# NADH dehydrogenase [ubiquinone] 1 subunit C2 (NDUFC2), Homo sapiens (entries 1 to 261 of 522)

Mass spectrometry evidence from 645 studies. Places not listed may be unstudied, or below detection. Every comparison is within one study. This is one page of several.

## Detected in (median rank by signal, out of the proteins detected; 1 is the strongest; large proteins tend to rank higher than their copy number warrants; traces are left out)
  interventricular septum — rank 170 of 5400 (1 study)
  skeletal muscle fibers — rank 250 of 2400 (5 studies, 200 to 770)
  left ventricle — rank 400 of 6200 (3 studies, 390 to 460)
  transplanted colon organoids — rank 350 of 4700 (1 study)
  colon goblet cells — rank 420 of 6800 (1 study)
  Merkel cell carcinoma xenograft tumor (Homo sapiens with Mus musculus) — rank 560 of 11000 (1 study)
  soleus muscle — rank 330 of 3600 (1 study)
  OV231 cells — rank 470 of 7200 (1 study)
  myocardium — rank 300 of 2800 (1 study)
  colon organoids — rank 530 of 7500 (1 study)
  mobilized peripheral blood CD34+ cells — rank 650 of 8300 (1 study)
  occipital artery — rank 460 of 4200 (1 study)
  PEO1 cells — rank 570 of 6300 (1 study)
  temporal artery — rank 470 of 4200 (1 study)
  CA1 region of hippocampus — rank 540 of 5300 (1 study)
  muscle-tendon tissue — rank 410 of 3000 (1 study)
  temporal cortex — rank 560 of 4800 (2 studies, 490 to 630)
  leukemic stem/progenitor cells — rank 730 of 7800 (1 study)
  perirhinal cortex — rank 600 of 4900 (1 study)
  CD4+ CAR-T cells — rank 620 of 5100 (1 study)
  pancreas — rank 690 of 6200 (3 studies, 430 to 1300)
  heart left ventricle — rank 480 of 3100 (3 studies, 370 to 1300)
  heart — rank 570 of 4200 (3 studies, 200 to 920)
  sensorimotor cortex — rank 500 of 3200 (1 study)
  rectal cancer — rank 570 of 4000 (1 study)
  renal proximal tubular epithelial cells (Homo sapiens with BK polyomavirus) — rank 730 of 6400 (1 study)
  left ventricle myocardium — rank 400 of 1800 (2 studies, 360 to 430)
  differentiated neural progenitor cells — rank 740 of 5900 (1 study)
  renal proximal tubular epithelial cells — rank 770 of 6400 (1 study)
  VL-17A cells — rank 760 of 6100 (1 study)
  primary hepatocytes — rank 720 of 5400 (2 studies, 680 to 750)
  olfactory bulb — rank 570 of 3300 (1 study)
  DAOY cells — rank 840 of 7000 (1 study)
  cardiac organoids — rank 630 of 3900 (1 study)
  skin tumor — rank 810 of 6500 (1 study)
  type 1 skeletal muscle fibers — rank 440 of 1900 (1 study)
  prefrontal cortex — rank 730 of 5000 (2 studies, 450 to 1000)
  occipital cortex — rank 640 of 3800 (1 study)
  middle temporal gyrus — rank 600 of 3200 (1 study)
  parietal cortex — rank 680 of 3700 (1 study)
  skeletal muscle — rank 540 of 2200 (13 studies, middle half 340 to 660)
  NCI-H2030 cells — rank 930 of 6200 (1 study)
  brain — rank 870 of 4700 (3 studies, 860 to 2900)
  N/TERT-1 keratinocytes — rank 1100 of 6900 (1 study)
  temporal lobe — rank 790 of 3800 (1 study)
  right atrium — rank 940 of 5200 (1 study)
  substantia nigra — rank 930 of 5000 (2 studies, 420 to 1400)
  cultured adipocytes — rank 1000 of 6000 (1 study)
  hippocampus — rank 870 of 4100 (4 studies, 570 to 1300)
  type 2 skeletal muscle fibers — rank 590 of 1900 (1 study)
  SK-MEL-2 cells — rank 1100 of 6600 (1 study)
  neurons — rank 1000 of 5800 (1 study)
  NIH:OVCAR-3 cells — rank 970 of 4900 (1 study)
  OVCAR-3 cells — rank 1300 of 8700 (2 studies, 590 to 2000)
  glioblastoma primary cells — rank 790 of 3200 (1 study)
  LNCaP cells — rank 1100 of 6300 (5 studies, 970 to 5200)
  intestinal organoid monolayers (Homo sapiens with microbial community) — rank 1200 of 6300 (1 study)
  iPSC-derived cardiomyocytes — rank 1100 of 6000 (5 studies, 670 to 2300)
  double-positive cells — rank 1100 of 5800 (1 study)
  EBC-1 cells — rank 1300 of 7100 (1 study)
  anterior lens capsule — rank 1100 of 5500 (1 study)
  cerebellum — rank 940 of 3700 (3 studies, 740 to 1700)
  HepG2 cells — rank 1300 of 7200 (13 studies, middle half 1200 to 3000)
  lung endothelial cells — rank 1500 of 8500 (1 study)
  frontal cortex — rank 1000 of 4100 (3 studies, 660 to 3200)
  PC-3 cells — rank 1400 of 6900 (5 studies, 980 to 5100)
  astrocytes (Homo sapiens with Human immunodeficiency virus 1 with Severe acute respiratory syndrome coronavirus 2) — rank 1200 of 5600 (1 study)
  kidney endothelial cells — rank 1500 of 8500 (1 study)
  IMR-90 cells — rank 1400 of 7500 (1 study)
  proximal tubular epithelial cells — rank 1300 of 6400 (1 study)
  brainstem — rank 1100 of 4000 (1 study)
  T-REx-293 cells — rank 1600 of 8900 (1 study)
  Ramos cells — rank 1200 of 5500 (2 studies, 1100 to 1400)
  retina — rank 1100 of 4100 (2 studies, 830 to 1300)
  astrocytes (Homo sapiens with Severe acute respiratory syndrome coronavirus 2) — rank 1300 of 5600 (1 study)
  iPSC-derived microglia — rank 1400 of 6500 (3 studies, 1100 to 3000)
  lung — rank 1600 of 8800 (3 studies, 1600 to 3800)
  esophagus — rank 1300 of 5900 (2 studies, 1100 to 1500)
  liver endothelial cells — rank 1600 of 8400 (1 study)
  OVSAHO cells — rank 1200 of 5000 (1 study)
  A2780 cells — rank 1500 of 7300 (3 studies, 1200 to 2300)
  cardiac endothelial cells — rank 1700 of 8400 (1 study)
  KM12C cells — rank 1500 of 6800 (1 study)
  QBI-293 cells — rank 1500 of 7000 (1 study)
  brain endothelial cells — rank 1700 of 8500 (1 study)
  KCNR cells — rank 1700 of 8700 (1 study)
  CD4+CCR6+ T cells — rank 1300 of 5000 (1 study)
  LS180 cells — rank 1900 of 11000 (1 study)
  thoracic aorta — rank 1600 of 6800 (1 study)
  kidney cortex — rank 1500 of 6200 (1 study)
  CD8+ CAR-T cells — rank 1500 of 6400 (1 study)
  MV4-11 cells — rank 1600 of 6700 (3 studies, 1100 to 2700)
  MCF10A cells — rank 1600 of 7200 (5 studies, 370 to 3200)
  Ishikawa cells — rank 1600 of 6800 (1 study)
  adrenal gland — rank 1600 of 6900 (2 studies, 720 to 2500)
  iPSC-derived midbrain dopaminergic neurons — rank 1600 of 6800 (2 studies, 820 to 2400)
  HUVEC — rank 1800 of 8500 (3 studies, 1800 to 2000)
  stratum corneum — rank 1200 of 3500 (1 study)
  cerebral cortex — rank 1500 of 6100 (2 studies, 150 to 2900)
  bone marrow plasma cells — rank 1300 of 3900 (1 study)
  hippocampal graft (Homo sapiens with Mus musculus) — rank 1700 of 7600 (1 study)
  GAMG cells — rank 1600 of 6600 (1 study)
  BLM cells — rank 1800 of 7700 (1 study)
  KM12SM cells — rank 1600 of 6700 (1 study)
  lung tumor — rank 1700 of 6800 (2 studies, 1300 to 2000)
  head and neck squamous cell carcinoma tumor — rank 2000 of 9200 (1 study)
  neural progenitor cells — rank 1700 of 7300 (3 studies, 1700 to 2000)
  OV81.2 cells — rank 1800 of 7200 (1 study)
  endothelial colony forming cells — rank 1900 of 8300 (1 study)
  BE(2)-C cells — rank 1600 of 5400 (2 studies, 1500 to 1600)
  fibroblasts (Homo sapiens with Human betaherpesvirus 5) — rank 1800 of 6900 (1 study)
  PANC-1 cells — rank 1900 of 7800 (3 studies, 1600 to 2200)
  SK-OV-3 cells — rank 1500 of 4900 (1 study)
  Purkinje cells — rank 1200 of 3400 (1 study)
  AGS cells — rank 1500 of 5300 (3 studies, 1200 to 2200)
  MNT-1 cells — rank 1600 of 5800 (2 studies, 1300 to 2000)
  premotor cortex — rank 1300 of 3700 (1 study)
  pericytes — rank 1700 of 6500 (1 study)
  SH-SY5Y cells — rank 1900 of 7500 (11 studies, middle half 1800 to 2400)
  SW1463 cells — rank 2000 of 8600 (1 study)
  ES-2 cells — rank 1500 of 4800 (1 study)
  OCI-AML3 cells — rank 1400 of 4300 (1 study)
  fibroblasts — rank 1800 of 7000 (4 studies, 1500 to 4200)
  SK-MEL-28 cells — rank 1800 of 7000 (2 studies, 1700 to 2000)
  blood outgrowth endothelial cells — rank 2000 of 8300 (1 study)
  pancreatic islets — rank 1700 of 5800 (2 studies, 1400 to 1900)
  meninges — rank 1200 of 3100 (1 study)
  pancreatic neuroendocrine neoplasm — rank 1800 of 7000 (1 study)
  prostate cancer cells — rank 2000 of 8400 (2 studies, 1700 to 2400)
  HEK293 cells — rank 1900 of 7100 (22 studies, middle half 1100 to 2700)
  Mast97 cells — rank 2100 of 8700 (1 study)
  A549 cells (Homo sapiens with Influenza A virus) — rank 2100 of 8600 (3 studies, 2100 to 3500)
  craniopharyngioma — rank 1300 of 3600 (1 study)
  ReN-derived astrocytes — rank 1100 of 2300 (1 study)
  MCF7 cells — rank 1800 of 6400 (13 studies, middle half 1400 to 3000)
  kidney — rank 1400 of 3700 (4 studies, 790 to 3700)
  iPSC-derived cardioids — rank 1500 of 4600 (1 study)
  pericytes (Homo sapiens with Human immunodeficiency virus 1 with Severe acute respiratory syndrome coronavirus 2) — rank 1800 of 6500 (1 study)
  white matter — rank 1700 of 5200 (2 studies, 870 to 2500)
  telencephalic organoids — rank 1800 of 5900 (1 study)
  pericytes (Homo sapiens with Severe acute respiratory syndrome coronavirus 2) — rank 1900 of 6500 (1 study)
  pelvis — rank 1700 of 5400 (1 study)
  blood — rank 1400 of 3400 (1 study)
  NCI-H292 cells — rank 1800 of 6000 (1 study)
  ileum — rank 1400 of 3500 (1 study)
  entorhinal cortex — rank 1600 of 4800 (1 study)
  cardiac microtissue — rank 1400 of 3300 (1 study)
  NCI-H1975 cells — rank 2100 of 7900 (1 study)
  SW480 cells — rank 2100 of 7400 (6 studies, 1200 to 3800)
  liver metastasis — rank 2000 of 7000 (1 study)
  tubulointerstitium — rank 860 of 1300 (1 study)
  monocyte-derived macrophages — rank 1800 of 5800 (5 studies, 1200 to 2500)
  dentate gyrus — rank 1700 of 4900 (1 study)
  HepaRG cells — rank 1200 of 2400 (1 study)
  neutrophils — rank 1200 of 2700 (2 studies, 1000 to 1500)
  SK-MEL-147 cells — rank 2200 of 8000 (1 study)
  placenta barrier model — rank 2000 of 7000 (1 study)
  22Rv1 cells — rank 1700 of 5100 (5 studies, 1300 to 2600)
  AC16 cells — rank 2000 of 6500 (2 studies, 1800 to 2100)
  Huh7 cells (Homo sapiens with Severe acute respiratory syndrome coronavirus 2) — rank 2100 of 7600 (1 study)
  A431 cells — rank 2200 of 7900 (1 study)
  platelets — rank 1400 of 3100 (3 studies, 820 to 2400)
  SW620 cells — rank 2000 of 6800 (3 studies, 1200 to 3400)
  A673 cells — rank 2000 of 6300 (1 study)
  liver — rank 1700 of 4800 (11 studies, middle half 1300 to 1900)
  IGROV1 cells — rank 1800 of 5200 (1 study)
  vertebra — rank 1900 of 5700 (1 study)
  PSN1 cells — rank 2300 of 8900 (1 study)
  mammary xenograft tumor (Homo sapiens with Mus musculus) — rank 2300 of 8100 (1 study)
  MAST109 cells — rank 2300 of 8700 (1 study)
  aortic endothelial cells — rank 2000 of 6100 (2 studies, 1700 to 2300)
  Calu-3 cells — rank 2200 of 7400 (2 studies, 2100 to 2200)
  induced neurons — rank 2200 of 7600 (3 studies, 1000 to 2800)
  Hs 578T cells — rank 1900 of 5800 (1 study)
  placental villi — rank 1500 of 3200 (1 study)
  neural stem cells — rank 2400 of 8400 (2 studies, 1900 to 2800)
  H1299 cells — rank 2200 of 7500 (2 studies, 1800 to 2600)
  exocrine pancreas — rank 2000 of 5800 (2 studies, 1600 to 2300)
  KM12L4a cells — rank 1900 of 5600 (1 study)
  Huh7 cells — rank 2200 of 7400 (9 studies, middle half 1900 to 2400)
  Huh7 cells (Homo sapiens with MERS coronavirus) — rank 2200 of 6900 (1 study)
  A549 cells — rank 2200 of 7200 (17 studies, middle half 1500 to 2800)
  colorectal cancer organoids — rank 2100 of 6200 (3 studies, 1600 to 3300)
  trophectoderm-like cells — rank 2400 of 8600 (1 study)
  brain organoids (Homo sapiens with Oropouche virus) — rank 1900 of 5200 (1 study)
  LS1034 cells — rank 2400 of 7900 (1 study)
  HMy2.C1R cells — rank 2400 of 7700 (1 study)
  CaOV3 cells — rank 1900 of 5000 (1 study)
  AMO-1 cells — rank 1900 of 5300 (1 study)
  H460 cells — rank 1900 of 4800 (2 studies, 1700 to 2000)
  astrocytes — rank 1900 of 4800 (2 studies, 1500 to 2300)
  ovarian tumor — rank 2400 of 8100 (2 studies, 1600 to 3300)
  A549 cells (Homo sapiens with Severe acute respiratory syndrome coronavirus 2) — rank 2000 of 5500 (2 studies, 1500 to 2500)
  tumor pericytes — rank 2000 of 5600 (1 study)
  293T cells — rank 2400 of 7600 (1 study)
  thyroid — rank 1300 of 2200 (1 study)
  thrombus — rank 1300 of 2300 (1 study)
  293T cells (Homo sapiens with Severe acute respiratory syndrome coronavirus 2) — rank 2400 of 7600 (1 study)
  iPSC-derived cardiac cells — rank 2300 of 6800 (1 study)
  RD cells — rank 2400 of 7700 (2 studies, 2100 to 2700)
  U2OS cells — rank 2200 of 6500 (8 studies, middle half 1900 to 3600)
  LUHMES cells — rank 1900 of 4700 (2 studies, 1300 to 2600)
  MEG-01 cells — rank 2400 of 7300 (2 studies, 2200 to 2600)
  HLE-B3 cells — rank 1900 of 4600 (1 study)
  skull — rank 1800 of 4200 (2 studies, 1400 to 2300)
  NB1 cells — rank 2600 of 8300 (2 studies, 1500 to 3600)
  DLD-1 cells — rank 2700 of 8900 (3 studies, 2300 to 2700)
  HaCaT cells — rank 2000 of 4900 (4 studies, 500 to 2700)
  melanoma — rank 2200 of 6100 (2 studies, 1200 to 3200)
  HT-1080 cells — rank 2600 of 8200 (3 studies, 2300 to 3000)
  T47D cells — rank 2200 of 5900 (3 studies, 2100 to 3100)
  CD4+ T cells — rank 2500 of 7700 (2 studies, 1400 to 3600)
  KM12 cells — rank 2100 of 5500 (2 studies, 1700 to 2600)
  MUTZ-3 cells — rank 1900 of 4200 (1 study)
  skin fibroblasts — rank 1900 of 4400 (3 studies, 1400 to 2300)
  HT-29 cells — rank 2500 of 7500 (5 studies, 2000 to 4100)
  K562 cells — rank 2400 of 7000 (13 studies, middle half 1500 to 3600)
  myotubes — rank 2000 of 4800 (1 study)
  colon — rank 2200 of 5600 (2 studies, 1300 to 3100)
  dorsolateral prefrontal cortex — rank 1500 of 2800 (1 study)
  iPSC-derived neurons — rank 2400 of 6900 (3 studies, 2300 to 4600)
  giant cell tumor of bone cells — rank 2400 of 7000 (1 study)
  OKF6/TERT1 cells — rank 1900 of 4100 (1 study)
  pancreatic duct-like organoids — rank 2100 of 5200 (2 studies, 1900 to 2300)
  pelvis bone marrow — rank 2200 of 5500 (1 study)
  oocytes — rank 1300 of 1900 (1 study)
  iPSC-derived astrocytes (Homo sapiens with JC polyomavirus) — rank 2600 of 7600 (1 study)
  brain microvascular endothelial cells — rank 2100 of 4900 (5 studies, 2000 to 2700)
  skin — rank 2100 of 5200 (3 studies, 1500 to 2900)
  breast tumor — rank 2200 of 5700 (2 studies, 1400 to 3100)
  high-grade glioma — rank 2000 of 4600 (1 study)
  A375R cells — rank 2200 of 5600 (1 study)
  MEL202 R625G-DEG cells — rank 2600 of 7900 (1 study)
  medulla oblongata — rank 1600 of 2900 (1 study)
  HCT116 cells — rank 2300 of 6100 (18 studies, middle half 2000 to 2900)
  coronary artery endothelial cells — rank 2000 of 4800 (2 studies, 940 to 3200)
  intermediate monocytes — rank 1900 of 4100 (1 study)
  iPSC-derived astrocytes — rank 2500 of 6800 (3 studies, 1000 to 2500)
  LP-1 cells — rank 2700 of 8100 (1 study)
  HAP1 cells — rank 2600 of 7200 (7 studies, 950 to 4500)
  granulosa cells — rank 1900 of 4000 (4 studies, 1300 to 3400)
  kidney tubules — rank 2100 of 5000 (1 study)
  induced hepatocytes — rank 2300 of 5900 (1 study)
  A375 cells — rank 2400 of 6000 (7 studies, 1700 to 3600)
  blood platelets — rank 1900 of 3700 (2 studies, 1000 to 2700)
  Calu-3 cells (Homo sapiens with Severe acute respiratory syndrome coronavirus 2) — rank 2700 of 7400 (3 studies, 2300 to 3000)
  H441 cells — rank 2700 of 7600 (3 studies, 1200 to 3400)
  MM.1S cells — rank 2300 of 5400 (3 studies, 1300 to 2400)
  exocrine pancreas parenchyma — rank 2400 of 5900 (1 study)
  THP-1 cells — rank 2400 of 6000 (7 studies, 1900 to 4000)
  Jurkat cells — rank 2500 of 6500 (9 studies, middle half 2200 to 2600)
  MDA-MB-468 cells — rank 2900 of 8800 (2 studies, 2800 to 3100)
  lung microvascular endothelial cells — rank 2100 of 4600 (1 study)
  neuroblastoma cells — rank 1900 of 3800 (1 study)
  pancreatic stroma — rank 2300 of 5300 (1 study)
  induced pluripotent stem cells — rank 2800 of 7800 (7 studies, 1600 to 4100)
  medulloblastoma tumor — rank 2900 of 8300 (1 study)
  glioblastoma cells — rank 2700 of 7200 (3 studies, 2600 to 5000)
  THP-1 cells (Homo sapiens with Mycobacterium marinum) — rank 1800 of 3100 (1 study)
  hepatocyte spheroids — rank 1800 of 3200 (1 study)
  THP-1 macrophages — rank 2200 of 4900 (5 studies, 1400 to 2800)